# BPNT1 (3'(2'), 5'-bisphosphate nucleotidase 1), Sus scrofa

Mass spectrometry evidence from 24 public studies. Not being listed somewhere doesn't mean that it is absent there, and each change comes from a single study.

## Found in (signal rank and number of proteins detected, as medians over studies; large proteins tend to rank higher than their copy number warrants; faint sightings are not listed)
- pituitary gland [no. 540 of 6400 (1 study)]
- jejunum [no. 400 of 3500 (1 study)]
- stomach fundus [no. 380 of 2400 (1 study)]
- stomach pylorus [no. 550 of 3000 (1 study)]
- jejunum [no. 360 of 1300 (1 study)]
- caudate nucleus [no. 900 of 5100 (1 study)]
- artery [no. 680 of 2100 (1 study)]
- cerebral cortex [no. 1000 of 4600 (1 study)]
- pancreas [no. 1200 of 6500 (2 studies, 1000 to 1400)]
- duodenum [no. 990 of 3500 (1 study)]
- peripheral blood mononuclear cells [no. 900 of 2800 (1 study)]
- jejunum (Sus scrofa domesticus with Porcine epidemic diarrhea virus) [no. 670 of 1300 (1 study)]
- pancreatic ductal organoids [no. 1700 of 8300 (1 study)]
- kidney [no. 1100 of 3300 (1 study)]
- fermented sausage (Sus scrofa with Lactococcus lactis) [no. 970 of 1900 (1 study)]
- left ventricle [no. 1700 of 5000 (1 study)]
- distal colon [no. 1400 of 3200 (1 study)]
- right ventricle [no. 1800 of 5000 (1 study)]
- heart left ventricle [no. 1500 of 3500 (1 study)]
- left atrium [no. 1800 of 5200 (1 study)]
- longissimus dorsi muscle [no. 1800 of 5100 (1 study)]
- right atrium [no. 1800 of 5200 (1 study)]
- cecum [no. 1500 of 3500 (1 study)]
- ileum [no. 1600 of 3300 (1 study)]
- skeletal muscle [no. 1500 of 3000 (1 study)]
- lung [no. 1900 of 4200 (2 studies, 1300 to 2500)]
- granulosa cells [no. 1800 of 3700 (2 studies, 1500 to 2100)]
- lung lower lobe [no. 1700 of 3200 (1 study)]
- lung upper lobe [no. 1700 of 2900 (1 study)]
- anterior pituitary cells [no. 2500 of 6400 (1 study)]
- liver [no. 2400 of 5600 (1 study)]
- airway leukocytes [no. 1600 of 2400 (1 study)]
- proximal colon [no. 2000 of 3500 (1 study)]
- endometrium [no. 2900 of 5100 (1 study)]
- lung [no. 3000 of 4600 (1 study)]

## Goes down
- jejunum of 7-day-old piglets; PEDV infection vs uninfected control: 2.7x (n=7)
- skeletal muscle (tibialis cranialis) of 3.5-month-old pigs; Duchenne muscular dystrophy model (DMD exon 52 deletion) vs wild type: 1.8x (n=3)

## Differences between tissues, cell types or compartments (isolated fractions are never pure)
- gastrointestinal mucus of adult pig; jejunum vs proximal colon: 1.5x higher (n=3)